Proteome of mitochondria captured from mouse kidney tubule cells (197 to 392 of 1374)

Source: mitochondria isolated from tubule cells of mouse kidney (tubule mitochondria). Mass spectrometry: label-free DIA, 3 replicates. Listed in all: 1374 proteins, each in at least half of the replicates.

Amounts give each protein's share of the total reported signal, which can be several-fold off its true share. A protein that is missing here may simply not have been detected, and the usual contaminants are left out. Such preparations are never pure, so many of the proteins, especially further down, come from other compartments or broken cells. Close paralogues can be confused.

Fahd2a: 0.091%, usual location: mitochondrion; Cox7c: 0.091%, usual location: mitochondrion; Lap3: 0.091%, usual location: cytoplasm; Acsl1: 0.09%, usual location: mitochondrion and peroxisome; Letm1: 0.088%, usual location: mitochondrion; Gstk1: 0.088%, usual location: mitochondrion; Akr7a2: 0.087%, usual location: mitochondrion and Golgi; Clybl: 0.086%, usual location: mitochondrion; Asah1: 0.085%, usual location: lysosome and secreted; Acot13: 0.085%, usual location: cytoplasm and cytosol; Glb1: 0.084%, usual location: lysosome; Gls: 0.084%, usual location: mitochondrion and cytoplasm; Bckdha: 0.084%, usual location: mitochondrion; Acox2: 0.084%, usual location: peroxisome.
Nherf1: 0.083%, usual location: cytoplasm and apical cell membrane; Hsd17b4: 0.083%, usual location: peroxisome; Uqcrq: 0.082%, usual location: mitochondrion; L2hgdh: 0.08%, usual location: mitochondrion; Nipsnap1: 0.08%, usual location: mitochondrion; Abcd3: 0.08%, usual location: peroxisome; Dao: 0.08%, usual location: peroxisome and cytoplasm; Ndufs6: 0.078%, usual location: mitochondrion; Ndufa5: 0.077%, usual location: mitochondrion; Cltc: 0.077%, usual location: cytoplasmic vesicle membrane and membrane; Pdia6: 0.077%, usual location: endoplasmic reticulum and cell membrane; Crat: 0.076%, usual location: endoplasmic reticulum and peroxisome; Aldh5a1: 0.076%, usual location: mitochondrion; Ces1d: 0.076%, usual location: endoplasmic reticulum and cytoplasm.
Tpp1: 0.075%, usual location: lysosome and melanosome; Iars2: 0.075%, usual location: mitochondrion; Atp2a2: 0.074%, usual location: endoplasmic reticulum and sarcoplasmic reticulum membrane; Atp5mg: 0.074%, usual location: mitochondrion; Hsd17b8: 0.073%, usual location: mitochondrion; Ak4: 0.072%, usual location: mitochondrion; Fmo1: 0.072%, usual location: endoplasmic reticulum; Rab7a: 0.071%, usual location: cytoplasmic vesicle and phagosome membrane; Ndufc2: 0.071%, usual location: mitochondrion; Mtnd5: 0.071%, usual location: mitochondrion; Ndufab1: 0.071%, usual location: mitochondrion; Opa1: 0.07%, usual location: mitochondrion; Ndufaf1: 0.069%, usual location: mitochondrion; Auh: 0.069%, usual location: mitochondrion.
Ndufa6: 0.068%, usual location: mitochondrion; Lgmn: 0.068%, usual location: lysosome; Mtx1: 0.068%, usual location: mitochondrion; Slc25a11: 0.068%, usual location: mitochondrion; Dhrs4: 0.068%, usual location: peroxisome; Hmgcl: 0.068%, usual location: mitochondrion and peroxisome; Alb: 0.067%, usual location: secreted; Bckdhb: 0.067%, usual location: mitochondrion; Mtnd1: 0.067%, usual location: mitochondrion; Ugt3a2: 0.067%, usual location: membrane; Ctsz: 0.066%, usual location: lysosome; Slc25a13: 0.065%, usual location: mitochondrion; Ctsh: 0.065%, usual location: lysosome; Nceh1: 0.064%, usual location: cell membrane and microsome.
Atad3a: 0.064%, usual location: mitochondrion; Ndufs4: 0.064%, usual location: mitochondrion; Pecr: 0.064%, usual location: peroxisome; Vil1: 0.064%, usual location: cytoplasm and cytoskeleton; Sfxn3: 0.064%, usual location: mitochondrion; Nit2: 0.063%, usual location: cytoplasm; Dap3: 0.063%, usual location: mitochondrion; Kmo: 0.063%, usual location: mitochondrion; Scpep1: 0.061%, usual location: secreted; Agxt2: 0.06%, usual location: mitochondrion; Apoo: 0.06%, usual location: mitochondrion and endoplasmic reticulum; Gcat: 0.06%, usual location: mitochondrion and nucleus; Msra: 0.06%, usual location: mitochondrion and cytoplasm; Sfxn2: 0.06%, usual location: mitochondrion.
Grpel1: 0.06%, usual location: mitochondrion; Mpst: 0.059%, usual location: cytoplasm and mitochondrion; Atp5pf: 0.059%, usual location: mitochondrion; Rpn2: 0.058%, usual location: endoplasmic reticulum; Slc25a10: 0.058%, usual location: mitochondrion; Pdzk1: 0.058%, usual location: membrane and cell membrane; Tst: 0.057%, usual location: mitochondrion; Me3: 0.056%, usual location: mitochondrion; Fahd1: 0.055%, usual location: mitochondrion and cytoplasm; Slc4a4: 0.055%, usual location: basolateral cell membrane and cell membrane; Gpx3: 0.055%, usual location: secreted; Mme: 0.054%, usual location: cell membrane; Coq9: 0.054%, usual location: mitochondrion; Mtarc2: 0.054%, usual location: mitochondrion and peroxisome.
Slc25a1: 0.053%, usual location: mitochondrion; Atp6v1a: 0.053%, usual location: cytoplasm and cytosol; Akr1a1: 0.053%, usual location: cytoplasm and cytosol; Ndufb3: 0.053%, usual location: mitochondrion; Ndufb8: 0.051%, usual location: mitochondrion; Dpp7: 0.05%, usual location: lysosome and cytoplasmic vesicle; Lypla1: 0.05%, usual location: cytoplasm and cell membrane; Cbr4: 0.05%, usual location: mitochondrion; Afg3l2: 0.048%, usual location: mitochondrion; Slc12a1: 0.048%, usual location: apical cell membrane; Cpq: 0.048%, usual location: endoplasmic reticulum and Golgi; Tuba4a: 0.047%, usual location: cytoplasm and cytoskeleton; Acad10: 0.047%; Ndufa8: 0.047%, usual location: mitochondrion.
Myh9: 0.047%, usual location: cytoplasm and cytoskeleton; Naga: 0.047%, usual location: lysosome; Grhpr: 0.047%; Slc3a2: 0.046%, usual location: apical cell membrane and cell membrane; Pdhx: 0.046%, usual location: mitochondrion; Mtnd4: 0.046%, usual location: mitochondrion; Rpn1: 0.046%, usual location: endoplasmic reticulum; Hbb-bs: 0.045%; Mtch2: 0.045%, usual location: mitochondrion; Slc23a1: 0.045%, usual location: cell membrane; Lactb: 0.044%, usual location: mitochondrion; Cdh16: 0.044%, usual location: cell membrane; Bpnt1: 0.044%; Coq8a: 0.044%, usual location: mitochondrion.
Atp6v1b2: 0.043%, usual location: apical cell membrane and melanosome; Hoga1: 0.043%, usual location: mitochondrion; Ganab: 0.043%, usual location: endoplasmic reticulum and Golgi; Pipox: 0.042%, usual location: peroxisome; Arg2: 0.042%, usual location: mitochondrion; Cryz: 0.042%, usual location: cytoplasm; Nucb1: 0.041%, usual location: Golgi and cytoplasm; Hsd3b9: 0.041%; Gaa: 0.041%, usual location: lysosome; Ddost: 0.04%, usual location: endoplasmic reticulum; Amacr: 0.04%, usual location: peroxisome and mitochondrion; Mtx2: 0.04%, usual location: mitochondrion; Ptgr3: 0.04%, usual location: peroxisome; Acot2: 0.04%, usual location: mitochondrion.
Coasy: 0.04%, usual location: cytoplasm and mitochondrion; Apool: 0.039%, usual location: mitochondrion; Manba: 0.039%, usual location: lysosome; Pdia4: 0.038%, usual location: endoplasmic reticulum and melanosome; Mecr: 0.038%, usual location: mitochondrion; Tomm22: 0.038%, usual location: mitochondrion; Rdh16f2: 0.038%; Sdhc: 0.037%, usual location: mitochondrion; Ctsa: 0.037%, usual location: lysosome; Slc25a15: 0.037%, usual location: mitochondrion; Tuba1a: 0.037%, usual location: cytoplasm and cytoskeleton; Hyou1: 0.037%, usual location: endoplasmic reticulum; Pitrm1: 0.036%, usual location: mitochondrion; Erlin2: 0.036%, usual location: endoplasmic reticulum.
Atp4a/Atp1a4: 0.036%, usual location: apical cell membrane; Cbr1: 0.036%, usual location: cytoplasm; Ace: 0.036%, usual location: cell membrane and cytoplasm; Ndufb1: 0.036%, usual location: mitochondrion; Man2a1: 0.035%, usual location: Golgi; Ephx2: 0.035%, usual location: cytoplasm and peroxisome; Ppib: 0.035%, usual location: endoplasmic reticulum and melanosome; Gldc: 0.035%, usual location: mitochondrion; Cox6a1: 0.035%, usual location: mitochondrion; Umod: 0.034%, usual location: secreted and apical cell membrane; Ech1: 0.034%, usual location: mitochondrion and peroxisome; Timm44: 0.033%, usual location: mitochondrion; Slc25a35: 0.033%, usual location: mitochondrion; Slc25a4: 0.033%, usual location: mitochondrion and membrane.
Nit1: 0.033%, usual location: mitochondrion and cytoplasm; Nadk2: 0.033%, usual location: mitochondrion; Arsb: 0.032%, usual location: lysosome and cell surface; Canx: 0.032%, usual location: endoplasmic reticulum and mitochondrion; Dnaja3: 0.032%, usual location: mitochondrion and cytoplasm; Glod4: 0.031%, usual location: mitochondrion; Cyb5a: 0.031%, usual location: endoplasmic reticulum and microsome membrane; Rtn4ip1: 0.031%, usual location: mitochondrion; Myo1c: 0.031%, usual location: cytoplasm and nucleus; Gapdh: 0.031%, usual location: cytoplasm and cytosol; Ptges2: 0.031%, usual location: Golgi and nucleus; Npc2: 0.031%, usual location: secreted and endoplasmic reticulum; Acad12: 0.031%; Acsf3: 0.03%, usual location: mitochondrion.
Gpx4: 0.03%, usual location: mitochondrion and cytoplasm; Man2b1: 0.03%, usual location: lysosome; Park7: 0.03%, usual location: cell membrane and cytoplasm; Chil3: 0.03%, usual location: secreted and rough endoplasmic reticulum lumen; Tsfm: 0.029%, usual location: mitochondrion; Hexb: 0.029%, usual location: lysosome and cytoplasmic vesicle; Nfu1: 0.029%, usual location: mitochondrion and cytoplasm; Hsdl2: 0.029%, usual location: peroxisome and mitochondrion; Atp6v0d1: 0.029%, usual location: membrane and lysosome; Cpt1b: 0.029%, usual location: mitochondrion; Acsf2: 0.029%, usual location: mitochondrion; Glg1: 0.029%, usual location: cell membrane and Golgi; Fech: 0.028%, usual location: mitochondrion; Ass1: 0.028%, usual location: cytoplasm and cytosol.
Gfm1: 0.028%, usual location: mitochondrion; Ezr: 0.028%, usual location: apical cell membrane and cell projection; Ndufb11: 0.028%, usual location: mitochondrion; Stoml2: 0.028%, usual location: cell membrane and mitochondrion; Hspa8: 0.028%, usual location: cytoplasm and melanosome; Nfs1: 0.028%, usual location: mitochondrion; Bsg: 0.028%, usual location: cell membrane and photoreceptor inner segment; Lyplal1: 0.027%, usual location: cytoplasm and cytosol; Clpp: 0.027%, usual location: mitochondrion; Smpdl3a: 0.027%, usual location: secreted; Acad11: 0.027%, usual location: peroxisome and mitochondrion; Mgst3: 0.026%, usual location: mitochondrion; Dnajc11: 0.026%, usual location: mitochondrion; Sfxn5: 0.026%, usual location: mitochondrion.